## Kti12 (Protein KTI12 homolog) in Mus musculus [Q9D1R2]

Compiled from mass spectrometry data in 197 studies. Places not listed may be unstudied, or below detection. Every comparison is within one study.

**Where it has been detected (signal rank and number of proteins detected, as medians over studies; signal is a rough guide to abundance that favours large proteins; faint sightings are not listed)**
- Th17 cells; rank 1600 of 6000 (1 study)
- lung adenocarcinoma cells; rank 1600 of 5500 (1 study)
- BV-2 cells; rank 2100 of 7100 (2 studies, 1300 to 3000)
- pluripotent stem cells; rank 2200 of 7000 (1 study)
- reticulocytes; rank 1300 of 2500 (1 study)
- naive CD4+ T cells; rank 1600 of 3800 (1 study)
- lymph node T cells; rank 2400 of 7000 (1 study)
- calvaria; rank 2000 of 4600 (1 study)
- quadriceps muscle; rank 2000 of 4200 (2 studies, 490 to 3400)
- spermatogonia; rank 2400 of 5900 (2 studies, 1500 to 3200)
- Ba/F3 cells; rank 2200 of 4900 (3 studies, 1500 to 2500)
- activated CD4+ T cells; rank 2100 of 4600 (2 studies, 1900 to 2300)
- CD8+ T cells; rank 2600 of 6700 (10 studies, middle half 2300 to 3200)
- pre-B cells; rank 1800 of 3100 (1 study)
- head; rank 2500 of 5800 (1 study)
- femur; rank 2700 of 6200 (1 study)
- embryo; rank 2600 of 5700 (1 study)
- immortalized bone marrow-derived macrophages; rank 2600 of 5700 (2 studies, 2300 to 2900)
- E0771 cells; rank 2700 of 6000 (1 study)
- MEF cells; rank 2500 of 5100 (1 study)
- retinal progenitor cells; rank 2400 of 4700 (1 study)
- activated B cells; rank 3100 of 7800 (2 studies, 2500 to 3700)
- spleen; rank 3200 of 8100 (5 studies, 2400 to 4600)
- colon (Mus musculus with Citrobacter rodentium); rank 2400 of 4700 (1 study)
- hematopoietic progenitor cells; rank 2900 of 6600 (1 study)
- anterior presomitic mesoderm; rank 3100 of 7500 (1 study)
- pancreatic cancer organoids; rank 2600 of 5100 (1 study)
- Hepa 1-6 cells; rank 2800 of 6100 (2 studies, 2400 to 3200)
- posterior presomitic mesoderm; rank 3100 of 7400 (1 study)
- stomach; rank 3300 of 8000 (2 studies, 1200 to 5500)
- somites; rank 3300 of 7500 (1 study)
- spinal cord stem cell cultures; rank 3300 of 7700 (1 study)
- preCFU-E bone marrow progenitors; rank 2500 of 4400 (1 study)
- Pfa1 cells; rank 2400 of 4100 (1 study)
- ML-1 cells; rank 3200 of 7000 (1 study)
- hepatoma cells; rank 3500 of 8600 (1 study)
- colon; rank 3500 of 8200 (4 studies, 2500 to 4400)
- NIH-3T3 cells; rank 3000 of 6200 (4 studies, 2400 to 3300)
- Paneth cells; rank 2600 of 4600 (1 study)
- immortalized macrophages; rank 2700 of 4900 (1 study)
- embryonic fibroblasts; rank 3200 of 6500 (16 studies, middle half 2500 to 4200)
- ovary; rank 3300 of 6900 (2 studies, 2800 to 3700)
- liver sinusoidal endothelial cells; rank 3200 of 6500 (1 study)
- Paneth cells (Mus musculus with Salmonella enterica); rank 2700 of 4600 (1 study)
- primary myoblasts; rank 3100 of 6000 (1 study)
- bone marrow pro/pre-B cells; rank 2600 of 4200 (1 study)
- embryonic stem cells; rank 3000 of 5400 (18 studies, middle half 2500 to 3200)
- BMA3.1A7 cells; rank 3000 of 5500 (1 study)
- pancreas; rank 3500 of 7400 (2 studies, 3200 to 3800)
- pelvis; rank 3200 of 6100 (1 study)
- neuroblastoma tumor; rank 3800 of 8200 (2 studies, 3400 to 4100)
- B16-F10 cells; rank 3600 of 7400 (1 study)
- blood progenitor cells; rank 3800 of 8300 (1 study)
- skeletal muscle; rank 2800 of 4600 (3 studies, 2400 to 3200)
- MH22a cells; rank 3300 of 6300 (1 study)
- CLU177 cells; rank 2700 of 4100 (1 study)
- CD4+ T cells; rank 3600 of 7100 (5 studies, 2700 to 3800)
- forearm bone; rank 3400 of 6400 (1 study)
- C2C12 cells; rank 3300 of 6100 (2 studies, 2800 to 3900)
- B cells; rank 3300 of 6000 (1 study)
- T cells; rank 3600 of 6800 (2 studies, 3300 to 3800)
- cardiomyocytes; rank 3200 of 5500 (1 study)
- LM3 cells; rank 3300 of 5800 (1 study)
- IMG microglial cells; rank 3900 of 7700 (2 studies, 3500 to 4300)
- pancreatic cancer cells; rank 3700 of 7100 (1 study)
- thymus; rank 3900 of 7900 (2 studies, 3800 to 4000)
- liver; rank 3600 of 6400 (26 studies, middle half 3200 to 4100)
- cytotoxic T cells; rank 3600 of 6700 (4 studies, 3600 to 4500)
- colon epithelial cells; rank 3500 of 6200 (2 studies, 2700 to 4300)
- cultured microglia; rank 3800 of 7000 (1 study)
- pancreatic epithelial cells; rank 3300 of 5400 (1 study)
- iKras PDAC cells; rank 3300 of 5100 (1 study)
- mast cells; rank 3800 of 6600 (1 study)
- kidney; rank 4000 of 7100 (6 studies, 2200 to 5700)
- CGR8 cells; rank 3700 of 6000 (1 study)
- small cell lung cancer cells; rank 3600 of 5700 (1 study)
- brown adipose tissue; rank 3900 of 6600 (2 studies, 3500 to 4400)
- gastruloids; rank 3500 of 5000 (1 study)
- muscle stem cells; rank 4000 of 6900 (1 study)
- LLC cells; rank 3600 of 5500 (1 study)
- RAW264.7 cells; rank 3900 of 6200 (1 study)
- cardiac outflow tract; rank 3900 of 6200 (1 study)
- glomerulus; rank 4000 of 6300 (3 studies, 3800 to 5600)
- Neuro-2a cells; rank 4200 of 7200 (2 studies, 3400 to 5100)
- round spermatids; rank 4200 of 7000 (1 study)
- bone marrow inflammatory monocytes; rank 4200 of 6700 (1 study)
- Th2 cells; rank 4300 of 7200 (2 studies, 4000 to 4600)
- J774A.1 cells; rank 4000 of 5900 (1 study)
- visceral adipose tissue; rank 4900 of 8700 (1 study)
- subcutaneous adipose tissue; rank 4900 of 8700 (1 study)
- intestinal epithelial cells; rank 4500 of 7300 (1 study)
- testis; rank 4900 of 8400 (3 studies, 3000 to 6800)
- MutuDC cells; rank 4300 of 6400 (1 study)
- intestine; rank 4800 of 7800 (2 studies)
- fibroblasts; rank 4400 of 6400 (2 studies, 3300 to 5500)
- bone marrow-derived macrophages; rank 4900 of 8000 (2 studies, 4500 to 5400)
- spermatocytes; rank 4600 of 7000 (1 study)
- cortical neurons; rank 5200 of 8600 (1 study)
- pancreatic islets; rank 5200 of 8500 (2 studies, 4800 to 5600)
- small intestine; rank 4800 of 6900 (1 study)
- retina; rank 5100 of 7300 (1 study)
- kidney glomerulus; rank 5700 of 8800 (1 study)
- brain; rank 5800 of 8600 (4 studies, 4300 to 6300)
- primary neurons; rank 6000 of 9200 (1 study)
- MIN6 cells; rank 5800 of 8300 (1 study)
- lung; rank 6100 of 9100 (3 studies, 4800 to 6600)

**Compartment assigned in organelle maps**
- cytoplasm; liver

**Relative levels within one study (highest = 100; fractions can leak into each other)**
- fractions of neural stem cells: cytosol 100, whole 93, nucleus 35

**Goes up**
- primary B cells from mouse lymph nodes; activated vs naive: 1.9-fold (n=3)
- CD19+ B cells sorted from lymph nodes of adult C57BL/6 mice; LPS and IL-4 (24 h) vs naive: 2-fold (n=3)
- splenic CD23+ B cells from mice, purified and stimulated in vitro; TLR9 ligand added vs none, in wild-type B cells stimulated with anti-IgM and anti-CD40: 1.4-fold (n=4)
- splenic CD23+ B cells from mice, purified and stimulated in vitro; TLR9 ligand added vs none, in Rock1 knockout B cells stimulated with anti-IgM and anti-CD40: 1.4-fold (n=4)
- B cells purified from lymph nodes of adult C57BL/6 mice; anti-CD40 (40 h) vs naive: 1.6-fold (n=3)
- B cells purified from lymph nodes of adult C57BL/6 mice; anti-CD40 + IL-4 (40 h) vs naive: 1.7-fold (n=3)
- B cells purified from lymph nodes of adult C57BL/6 mice; anti-IgM (40 h) vs naive: 2-fold (n=3)
- B cells purified from lymph nodes of adult C57BL/6 mice; anti-IgM + anti-CD40 (40 h) vs naive: 2-fold (n=3); this study has 2 more such comparisons
- EpCAM+ colonic epithelial cells sorted from distal colon of C57BL/6 mice; wild-type C. rodentium-attached cells (6 dpi) vs uninfected: 1.4-fold (n=3)
- EpCAM+ colonic epithelial cells sorted from distal colon of C57BL/6 mice; CRM12 C. rodentium-attached cells (6 dpi) vs uninfected: 1.3-fold (n=3)
- mouse embryonic fibroblasts and early iPSC colonies during reprogramming with Yamanaka factors; day 3 vs day 0 of reprogramming, wild-type: 2.7-fold (n=3)
- mouse embryonic fibroblasts and early iPSC colonies during reprogramming with Yamanaka factors; day 3 vs day 0 of reprogramming, CYLD-deficient: 4-fold (n=3)
- mouse embryonic stem cell-derived gastruloids; 72 h vs 0 h: 2.1-fold (n=3)
- mouse embryonic stem cell-derived gastruloids; 96 h vs 0 h: 1.9-fold (n=3)
- mouse embryonic stem cell-derived gastruloids; 120 h vs 0 h: 2.1-fold (n=3)
- intestinal epithelial cells isolated from the colon of mice; wild-type Citrobacter rodentium infection vs uninfected: 1.3-fold (n=2)
- mouse oocytes and preimplantation embryos; late 2-cell embryo vs late 1-cell embryo: quantified only in late 2-cell (n=3)
- oocyte-like cells (mini-oocytes) induced in culture from mouse embryonic stem cells vs fully grown oocytes collected from ovaries of mice; 4F mini-oocytes (day 21) vs in vivo fully grown oocytes: 2.3-fold (n=3)
- oocyte-like cells (mini-oocytes) induced in culture from mouse embryonic stem cells vs fully grown oocytes collected from ovaries of mice; 8F mini-oocytes (day 21) vs in vivo fully grown oocytes: 3.4-fold (n=3)
- naive CD4+ T cells purified from spleens of mice; 24 h activation with anti-CD3/CD28 vs resting, young mice: 2.5-fold (n=3)
- sorted blood reticulocytes of mice; Maea conditional knockout (Vav1-Cre) vs wild type: 1.5-fold (n=2)

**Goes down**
- mouse embryonic fibroblasts and early iPSC colonies during reprogramming with Yamanaka factors; CYLD-deficient vs wild-type, day 3 of reprogramming: 1.7-fold (n=3)
- macrophages differentiated in culture from mouse Hoxb8 progenitors with M-CSF; poly(I:C) (10 µg/ml, 24 h) vs untrained: 1.5-fold (n=4)

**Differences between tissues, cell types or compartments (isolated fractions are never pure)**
- Mus musculus; liver vs brain: 1.7-fold higher (n=2)
- mouse neural stem cells; nucleus vs whole cell input: 2.6-fold lower (n=4)
- mouse neural stem cells; nucleus vs cytosol: 2.9-fold lower (n=4)

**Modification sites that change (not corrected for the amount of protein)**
- S157 phosphorylation (Q9D1R2): mouse Ba/F3 pro-B cells expressing JAK2 V617F; Ybx1 shRNA knockdown vs non-targeting shRNA: 2.2-fold lower (n=4)
- S157 phosphorylation (Q9D1R2): liver of mice; long-acting glucagon analogue vs vehicle, chow diet: 1.5-fold lower (n=4)
- S215 phosphorylation (Q9D1R2): mouse NIH3T3 cell clones stably expressing human Erk1; day 3 vs day 1 after plating, Erk1 R84H: 2.6-fold lower (n=3)
- T187 phosphorylation (Q9D1R2): cultured hippocampal neurons from mouse embryos (DIV21); high KCl (56 mM, 5 min) vs low KCl (5.6 mM, 5 min): 1.5-fold lower (n=4)